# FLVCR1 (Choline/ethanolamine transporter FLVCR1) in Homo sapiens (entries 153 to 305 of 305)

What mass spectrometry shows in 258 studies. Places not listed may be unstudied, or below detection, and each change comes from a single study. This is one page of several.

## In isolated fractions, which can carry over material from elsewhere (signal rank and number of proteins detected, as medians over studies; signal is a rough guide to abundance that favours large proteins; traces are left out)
* SHEP21N cells, membranes | no. 870 of 3200 (1 study)
* virions (Zaire ebolavirus with Homo sapiens) | no. 980 of 3300 (1 study)
* NBL-S cells, plasma membrane | no. 1200 of 4800 (1 study)
* NGP cells, plasma membrane | no. 1300 of 5500 (1 study)
* HEK293T cells, extracellular vesicles | no. 1100 of 4200 (1 study)
* HEK293T cells, microsomes | no. 1700 of 6400 (1 study)

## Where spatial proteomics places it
* plasma membrane | HCC827 cells, NCI-H322 cells, U251 cells, HEK293 cells, iNeurons

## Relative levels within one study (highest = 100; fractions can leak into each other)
* HCC1954 cells 100, HCC1187 cells 100, HCC1937 cells 77, SK-BR-3 cells 75, down to MCF7 cells 50
* HCC1599 cells 100, MDA-MB-453 cells 89, HCC2157 cells 85, MDA-MB-468 cells 77, down to MDA-MB-231 cells 53
* embryonic stem cells 100, embryoid bodies 41, foreskin fibroblasts 30
* REH cells cell surface 100, SEM cells cell surface 62, EBV B lymphoblastoid cells cell surface 56, SUP-B15 cells cell surface 48, down to BV-173 cells cell surface 23
* CCRF-SB cells 100, 697 cells 94, COG-LL-356h cells 86, TANOUE cells 73, down to COG-LL-394h cells 23
* COR-L24 cells 100, TT cells 74, KYSE-270 cells 73, SU.86.86 cells 6
* white adipose tissue 100
* PLC/PRF/5 cells 100, HuH-1 cells 88, Huh7 cells 75, Hep3B cells 42, down to SNU-387 cells 4
* NCI-H1975 cells 100, A431 cells 63, NCI-H2030 cells 53, Jurkat cells 37, down to MCF7 cells 6
* PLC/PRF/5 cells 100, HuH-1 cells 89, Huh7 cells 75, Hep3B cells 42, down to SNU-387 cells 4
* fractions of neural stem cells: nucleus 100, whole 60, cytosol 41
* fractions of HEK293T cells: REEP5-positive ER membrane vesicles 100, microsomes 54, whole 21
* fractions of MDA-MB-231 cells: large extracellular vesicles 100, small extracellular vesicles 42, motile vesicles 26, blebbisomes 25

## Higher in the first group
* 22Rv1 prostate cancer cells vs benign RWPE-1 cells, both in MEM, in human 22Rv1 prostate cancer cells vs human RWPE-1 benign prostate epithelial cells: 3.8× (n=3)
* 3D culture vs 2D adherent culture, control shGFP cells, in human A673 Ewing sarcoma cells: 1.3× (n=3)
* EBV infection (2 days) vs uninfected, in primary B cells isolated from human peripheral blood and cultured: 1.9× (n=3)
* EBV infection (4 days) vs uninfected, in primary B cells isolated from human peripheral blood and cultured: 3× (n=3)
* EBV infection (7 days) vs uninfected, in primary B cells isolated from human peripheral blood and cultured: 2.7× (n=3)
* EBV infection (14 days) vs uninfected, in primary B cells isolated from human peripheral blood and cultured: 2.5× (n=3)
* EBV infection (28 days) vs uninfected, in primary B cells isolated from human peripheral blood and cultured: 2.8× (n=3)
* 3 µM Compound X (18 h) vs DMSO vehicle, in primary human intrahepatic cholangiocytes grown in culture: 1.6× (n=3)
* STM METTL3 inhibitor vs DMSO, in cultured human cells: 1.4× (n=4)
* 14 days of differentiation (PBS) vs undifferentiated, in human neural stem cells differentiated in culture for 14 days vs human neural stem cells in culture: 1.6× (n=3)
* chloroquine vs untreated, in human Hap1 cells: 1.4× (n=2)
* cPDS vs untreated, in human HEK293T cells: 1.6× (n=5)
* day 1 vs day 0 of neuronal differentiation, in H9 human embryonic stem cells differentiating into induced neurons by NGN2 induction: 2.8× (n=2)
* day 2 vs day 0 of neuronal differentiation, in H9 human embryonic stem cells differentiating into induced neurons by NGN2 induction: 2.4× (n=2)
* 9 days of differentiation vs undifferentiated iPSCs, in human iPSC-derived NGN2-induced glial-free excitatory neurons (igNeurons) differentiated from iPSCs: 1.6× (n=3)
* iPSC 201B7 vs parental dermal fibroblasts, in human induced pluripotent stem cells 201B7 vs human dermal fibroblasts HDF1388 in culture: quantified only in iPSC (n=3)
* passage 0 vs day 17 of differentiation, in human induced pluripotent stem cells differentiated into keratinocytes in culture: 1.6× (n=5)
* day 1 vs day 0 of doxycycline-induced NGN3 differentiation, in human NGN3-inducible iPSC-derived neurons (NGN3m line) differentiated in culture: 2.1× (n=3)
* day 4 of differentiation vs day 0 iPSCs, in human Ff-I01 iPSCs differentiated into hepatocyte-like cells in 2D culture: 1.6× (n=2)
* day 17 of differentiation vs day 0 iPSCs, in human Ff-I01 iPSCs differentiated into hepatocyte-like cells in 2D culture: 3.3× (n=2)
* ATP6V1E1 knockdown vs non-targeting control, in lysosomes isolated by Lyso-IP from human K562 CRISPRi cells (total lysosomal extract): 2.1× (n=3)
* LNCaP prostate cancer cells vs benign RWPE-1 cells, both in MEM, in human LNCaP prostate cancer cells vs human RWPE-1 benign prostate epithelial cells: 2.7× (n=3)
* PC3 prostate cancer cells vs benign RWPE-1 cells, both in MEM, in human PC3 prostate cancer cells vs human RWPE-1 benign prostate epithelial cells: 1.6× (n=3)
* rosiglitazone vs DMSO (4 days), in in vitro differentiated human SGBS adipocytes: 1.7× (n=4)
* 10 µM TBBPS vs DMSO (4 days), in in vitro differentiated human SGBS adipocytes: 1.7× (n=4)
* rosiglitazone vs DMSO (8 days), in in vitro differentiated human SGBS adipocytes: 1.8× (n=3)
* 10 µM TBBPS vs DMSO (8 days), in in vitro differentiated human SGBS adipocytes: 1.8× (n=4)
* 10 µM TCBPS vs DMSO (8 days), in in vitro differentiated human SGBS adipocytes: 1.5× (n=4)
* FT671 vs DMSO, undifferentiated, in human SH-SY5Y neuroblastoma cells: 3.1× (n=3)
* CDS2 knockout vs control sgRNA, in human SK-MEL-2 melanoma cells: 1.7× (n=4)
* VZV infection (30 h) vs uninfected, in human SK-N-BE2 neuroblastoma cells: 1.6× (n=4)

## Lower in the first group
* PeS-9 (4 µM, 48 h) vs DMSO vehicle, in human 22Rv1 prostate cancer cells: 2.2× (n=3)
* gefitinib (48 h) vs untreated, both with control siRNA, in human A431 epidermoid carcinoma cells: 1.5× (n=3)
* doxycycline-induced EWSR1-FLI1 knockdown vs untreated, in human A673 Ewing sarcoma cells with doxycycline-inducible EWSR1-FLI1 shRNA: 1.7× (n=3)
* day 25 vs day 0 of differentiation, in human cerebral organoids derived from stem cells: 1.5× (n=4)
* day 43 vs day 0 of differentiation, in human cerebral organoids derived from stem cells: 1.8× (n=4)
* day 70 vs day 0 of differentiation, in human cerebral organoids derived from stem cells: 1.9× (n=4)
* day 120 vs day 0 of differentiation, in human cerebral organoids derived from stem cells: 2× (n=4)
* cortical organoids (IDMA medium) vs undifferentiated iPSCs, in 10-week cortical organoids differentiated from human induced pluripotent stem cells vs human induced pluripotent stem cells (UCLiOO017-A-1 line): quantified only in iPSC (n=3)
* Torin vs DMSO, in cultured human cells (FamC set): 1.4× (n=4)
* embryoid bodies vs iPSCs, in embryoid bodies differentiated from human hi12 iPSCs vs human hi12 induced pluripotent stem cells: 1.6× (n=3)
* embryoid body differentiation vs undifferentiated stem cells, in embryoid bodies differentiated from human H9 embryonic stem cells vs human H9 embryonic stem cells: 1.6× (n=3)
* embryoid body differentiation vs undifferentiated stem cells, in embryoid bodies differentiated from human HS980 embryonic stem cells vs human HS980 embryonic stem cells: 2.4× (n=3)
* indisulam (24 h) vs DMSO, in human HCT116 cells: 2.6× (n=6)
* ATP5MG-tFT expression vs no fusion protein, in human HEK293 Flp-In T-REx cells: 1.8× (n=4)
* SDHA knockout vs control, in human HEK293 cells: 2× (n=3)
* HNF4A DNA-binding domain deletion vs wild type, at day 9, in hepatic progenitor cells (day 9 of differentiation) derived from human embryonic stem cells: 1.8× (n=4)
* HNF4A SUMO consensus motif mutant (K365R, D367A) vs wild type, at day 9, in hepatic progenitor cells (day 9 of differentiation) derived from human embryonic stem cells: 2× (n=4)
* PHD2 and GSTP1 double knockout vs control, in human HT29 colorectal cancer cells: 2.3× (n=3)
* 25 µM mitragynine (24 h) vs DMSO vehicle, in human HT-29 colorectal adenocarcinoma cells: 1.6× (n=5)
* Inflachromene (5 days) vs untreated, in proliferative early-passage human IMR90 lung fibroblasts: 2.1× (n=3)
* induced hepatocytes vs iPSCs, both control, in induced hepatocytes differentiated from human iPSCs in culture vs human induced pluripotent stem cells: 3.7× (n=5)
* Ngn2-induced neurons (18 days) vs hiPSCs, in human hiPSC-derived Ngn2-induced neurons vs human hiPSCs: 4× (n=2)
* day 8 vs day 0 of neuronal differentiation, in H9 human embryonic stem cells differentiating into induced neurons by NGN2 induction: 1.5× (n=2)
* day 10 vs day 0 of neuronal differentiation, in H9 human embryonic stem cells differentiating into induced neurons by NGN2 induction: 1.5× (n=2)
* day 12 vs day 0 of neuronal differentiation, in H9 human embryonic stem cells differentiating into induced neurons by NGN2 induction: 1.4× (n=2)
* day 7 of neuronal induction vs undifferentiated iPSCs, in human iPSC-derived cells carrying doxycycline-inducible NGN2, cultured feeder-free: 2.2× (n=3)
* day 14 of neuronal induction vs undifferentiated iPSCs, in human iPSC-derived cells carrying doxycycline-inducible NGN2, cultured feeder-free: 2.1× (n=3)
* TNFα and IL-1β stimulation (14 days) vs unstimulated, in small extracellular vesicles from the supernatant of human iPSC-derived astrocytes: 1.9× (n=5)
* iPSC-derived endothelial cells (day 21) vs undifferentiated iPSCs, in human iPSC-derived endothelial cells vs human induced pluripotent stem cells: quantified only in iPSC (n=3)
* day 17 of differentiation vs day 0, in human induced pluripotent stem cells differentiated into keratinocytes in culture: 3.9× (n=5)
* day 14 of neuronal differentiation vs undifferentiated iPSCs, in human KOLF2.1J iPSCs differentiated into neurons in culture: 1.8× (n=5)
* day 21 of neuronal differentiation vs undifferentiated iPSCs, in human KOLF2.1J iPSCs differentiated into neurons in culture: 2× (n=5)
* day 5 vs day 0 of doxycycline-induced NGN3 differentiation, in human NGN3-inducible iPSC-derived neurons (NGN3m line) differentiated in culture: quantified only in Day 0 (n=3)
* day 9 of differentiation vs day 0 iPSCs, in human Ff-I01 iPSCs differentiated into hepatocyte-like cells in 2D culture: 2× (n=3)
* day 11 of differentiation vs day 0 iPSCs, in human Ff-I01 iPSCs differentiated into hepatocyte-like cells in 2D culture: 1.8× (n=3)
* CL1-5 cell line vs CL1-0 cell line, in membrane proteins from human lung adenocarcinoma cell lines: 2.2× (n=3)
* long-term estrogen-deprived (LTED) cells in their own estrogen-free medium vs parental cells in normal medium, in human MCF7 breast cancer cells: 1.7× (n=3)
* doxycycline-induced EWSR1-FLI1 knockdown vs untreated, in human MHH-ES-1 Ewing sarcoma cells with doxycycline-inducible EWSR1-FLI1 shRNA: 11× (n=3)
* day 59 duct-like organoids vs day 13 pancreatic progenitors, in pancreatic cells differentiated in vitro from human embryonic stem cell line HUES8: 1.6× (n=3)
* compound T (48 h) vs DMSO, in human PC3 cells: 2.1× (n=3)
* 10 µM TBBPA vs DMSO (8 days), in in vitro differentiated human SGBS adipocytes: 2.1× (n=4)
* 10 µM TCBPA vs DMSO (8 days), in in vitro differentiated human SGBS adipocytes: 2.4× (n=4)
* retinoic acid then retinoic acid plus TPA in 10% FBS for 6 days vs undifferentiated, in human SH-SY5Y neuroblastoma cells: 2.2× (n=3)
* retinoic acid then retinoic acid plus TPA in 3% FBS for 6 days vs undifferentiated, in human SH-SY5Y neuroblastoma cells: 2× (n=3)
* differentiation for 10 days vs undifferentiated, wild type, in human SH-SY5Y neuroblastoma cells: 1.7× (n=3)
* hypoxia vs normoxia, both at pH 6.4, in human SW1222 colorectal cancer cells: 2.2× (n=3)
* acidic pH 6.4 vs pH 7.4, both in hypoxia, in human SW1222 colorectal cancer cells: 1.8× (n=3)

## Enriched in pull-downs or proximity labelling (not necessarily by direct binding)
* ILS-1 probe with UV crosslinking vs DMSO, in avidin pull-downs of the soluble fraction from human A549 cells: 2.3× (n=6)
* HA-SARS-CoV-2 ORF3 pull-down vs control pull-down, in anti-HA pull-downs from human A549 cells expressing HA-tagged viral proteins: quantified only in SARS2 ORF3 (n=4)
* HA-SARS-CoV-2 NSP6 pull-down vs control pull-down, in anti-HA pull-downs from human A549 cells expressing HA-tagged viral proteins: quantified only in SARS2 NSP6 (n=4)
* wild-type KRAS PhastID pull-down vs no-bait control, in PhastID proximity-labeling streptavidin pull-downs from human A549 cells: 270× (n=3)
* KRAS G12C PhastID pull-down vs no-bait control, in PhastID proximity-labeling streptavidin pull-downs from human A549 cells: 350× (n=3)
* KRAS G12D PhastID pull-down vs no-bait control, in PhastID proximity-labeling streptavidin pull-downs from human A549 cells: 200× (n=3)
* KRAS G12V PhastID pull-down vs no-bait control, in PhastID proximity-labeling streptavidin pull-downs from human A549 cells: 99× (n=3)
* CD9-TurboID vs cytosolic TurboID, 30 min biotin, in streptavidin pull-downs of biotinylated proteins from CD9-knockout human A549 lung epithelial cells: quantified only in CD9 uninfected 30 min (n=3)
* CD9-TurboID vs cytosolic TurboID, 60 min biotin, in streptavidin pull-downs of biotinylated proteins from CD9-knockout human A549 lung epithelial cells: quantified only in CD9 uninfected 60 min (n=3)
* CD9-TurboID vs cytosolic TurboID, 240 min biotin, in streptavidin pull-downs of biotinylated proteins from CD9-knockout human A549 lung epithelial cells: 80× (n=3)
* biotin vs no biotin in MyrPalm-BirA* cells, in streptavidin pull-downs from human cells expressing MyrPalm-BirA*: quantified only in MyrPalm plus biotin (n=4)
* MyrPalm-BirA* with biotin vs non-targeted BirA*, in streptavidin pull-downs from human cells expressing MyrPalm-BirA* vs streptavidin pull-downs from human cells expressing BirA*: quantified only in MyrPalm plus biotin (n=3)
* biotin vs no biotin in MyrPalm-BirA* cells, in streptavidin pull-downs from sucrose-gradient fractions of human cells expressing MyrPalm-BirA*: quantified only in MyrPalm plus biotin (n=3)
* MyrPalm-BirA* with biotin vs non-targeted BirA*, in streptavidin pull-downs from sucrose-gradient fractions of human cells expressing MyrPalm-BirA* vs streptavidin pull-downs from sucrose-gradient fractions of human cells expressing BirA*: quantified only in MyrPalm plus biotin (n=2)
* wild-type envelope pull-down vs control pull-down, in anti-FLAG pull-downs from human HaCaT keratinocytes expressing FLAG-tagged dengue virus envelope protein: quantified only in HaCaT WT E (n=3)
* E273T envelope pull-down vs control pull-down, in anti-FLAG pull-downs from human HaCaT keratinocytes expressing FLAG-tagged dengue virus envelope protein: quantified only in HaCaT E273T (n=3)
* FLAG-ACAD11 pull-down vs empty vector control pull-down, in anti-FLAG pull-downs from human HEK293 cells: 4.9× (n=5)
* Kir2.1 wild-type BioID vs transmembrane control BioID, in BirA*-FLAG bait BioID streptavidin pull-downs from human Flp-In T-REx 293 cells: 8.3× (n=3)
* EPHB6-BirA*-FLAG pull-down vs YFP-BirA*-FLAG control, in streptavidin pull-downs from human Flp-In T-REx HEK293 cells expressing BirA* fusion proteins, treated with tetracycline and biotin: quantified only in EPHB6 bait (n=3)
* TurboID-CFTR WT pull-down vs non-transfected cells, in streptavidin pull-downs of biotinylated proteins from human HEK293 cells: quantified only in TurboID-CFTR WT (n=4)
* LYN-miniTurbo pull-down vs GFP-miniTurbo, both DMSO, in streptavidin pull-downs of miniTurbo proximity labelling in human Flp-In T-REx 293 cells: 14× (n=3)
* EGFP-MAST1 truncation mast27 pull-down vs EGFP alone, in GFP-Trap pull-downs from human HEK293 cells overexpressing EGFP-tagged constructs: quantified only in MAST1 trunc 27 (n=3)
* EGFP-MAST1 truncation mast116 pull-down vs EGFP alone, in GFP-Trap pull-downs from human HEK293 cells overexpressing EGFP-tagged constructs: quantified only in MAST1 trunc 116 (n=3)
* EGFP-MAST1 truncation mast168 pull-down vs EGFP alone, in GFP-Trap pull-downs from human HEK293 cells overexpressing EGFP-tagged constructs: quantified only in MAST1 trunc 168 (n=3)
* biotinylated glycoproteins vs non-biotinylated background, parental cells, in cell surface of human 293T cells: 120× (n=4)
* miniTurbo-CSNK1G1 (30 min biotin) vs miniTurbo-V5 alone (60 min biotin), in streptavidin pull-downs from human HEK293T cells: quantified only in CK1γ1 bait (n=3)
* ZDHHC20(Y181G) vs wild-type ZDHHC20, both labelled with 18-Bz probe, in probe-labelled, click-enriched proteins from human HEK293T cells overexpressing ZDHHC20: quantified only in Y181G mutant (n=4)
* FLAG-USP19 pull-down vs FLAG-MXRA8 pull-down, in anti-FLAG pull-downs from human HEK293T cells: quantified only in USP19 bait (n=4)
* PLD3-FLAG pull-down vs untagged PLD3 control, in anti-FLAG pull-downs from human HEK293T cells co-expressing PLD3 and FICD: quantified only in PLD3-FLAG bait (n=3)
* TurboID-TMEM120A vs TurboID-NES, in streptavidin pull-downs from ER membrane fractions of human HEK293T cells treated with oleic acid: 8.7× (n=3)
* EPHA2-BirA*-FLAG BioID vs YFP-BirA*-FLAG control, in streptavidin pull-downs from human HEK293 T-REx cells expressing BirA*-FLAG fusions, induced with tetracycline and treated with biotin: quantified only in EPHA2 BioID (n=3)
* wild-type envelope pull-down vs control pull-down, in anti-FLAG pull-downs from human Huh7 cells expressing FLAG-tagged dengue virus envelope protein: quantified only in Huh7 WT E (n=3)
* E273T envelope pull-down vs control pull-down, in anti-FLAG pull-downs from human Huh7 cells expressing FLAG-tagged dengue virus envelope protein: quantified only in Huh7 E273T (n=3)

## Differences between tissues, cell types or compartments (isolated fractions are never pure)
* foreskin fibroblasts vs HS980 embryonic stem cells, in Homo sapiens: 3.3× lower (n=3)
* microsomes vs cell lysate, in human HEK293T cells expressing cleavable epitope-tagged REEP5: 2.2× higher (n=3)
* HepG2 cells vs PH5CH hepatocytes, in Homo sapiens: 1.6× higher (n=3)
* HUVECs vs iPSCs, in Homo sapiens: quantified only in iPSC (n=3)
* hiPS cells vs HEK293 cells, both carrying inducible KRAB-dCas9, in Homo sapiens: 5.4× higher (n=3)
* 100,000 g pellet vs 10,000 g pellet, in extracellular vesicles from conditioned medium of human Jurkat cells: 4.1× higher (n=3)
* MoVes vs small EVs, in extracellular vesicles from human MDA-MB-231 breast cancer cells: 1.5× lower (n=3)
* nucleus vs cytosol, in human neural stem cells: 2× higher (n=4)
* whole adipose tissue vs stromal vascular fraction, in Homo sapiens: quantified only in Adipose tissue (n=7)

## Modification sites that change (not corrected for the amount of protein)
* S536 phosphorylation (Q9Y5Y0): SARS-CoV-2 infection (24 h) vs mock, in human A549-ACE2 cells: 5.5× higher (n=3)
* S536 phosphorylation (Q9Y5Y0): MRTX1257 (72 h) vs DMSO, in human NCI-H358 lung cancer cells: 1.5× lower (n=4)
* S536 phosphorylation (Q9Y5Y0): Salmonella infection (30 min) vs uninfected, in human HCT116 cells: 1.7× higher (n=3)
* S536 phosphorylation (Q9Y5Y0): Salmonella infection (2 h) vs uninfected, in human HCT116 cells: 1.6× higher (n=3)
* S536 phosphorylation (Q9Y5Y0): 10% serum (10 min) vs untreated, in human MIA PaCa-2 cells: 740× lower (n=4)
* S536 phosphorylation (Q9Y5Y0): 10% serum (10 min) vs untreated, in human ML-1 cells: 1.9× higher (n=4)
* S536 phosphorylation (Q9Y5Y0): cisplatin for 24 h vs untreated, V5 control cells, in human OVCAR5 ovarian cancer cells: 2.5× lower (n=4)
* S536 phosphorylation (Q9Y5Y0): cisplatin for 24 h vs untreated, V5-CT45 cells, in human OVCAR5 ovarian cancer cells: 2.2× lower (n=4)
* S96 phosphorylation (Q9Y5Y0): 10% serum (10 min) vs untreated, in human HaCaT cells: 14× lower (n=4)
* T538 phosphorylation (Q9Y5Y0): 4 days vs 0 min of differentiation, in human pluripotent stem cells differentiating into cerebral organoids: 1.3× lower (n=4)
* T69 phosphorylation (Q9Y5Y0): 10% serum (10 min) vs untreated, in human BT-474 cells: 4.5× higher (n=4)
* T69 phosphorylation (Q9Y5Y0): 10% serum (10 min) vs untreated, in human DLD-1 cells: 4× higher (n=4)
* T69 phosphorylation (Q9Y5Y0): vvDD-IL2 vaccinia virus infection vs mock, in human PANC-1 pancreatic carcinoma cells: 1.4× higher (n=4)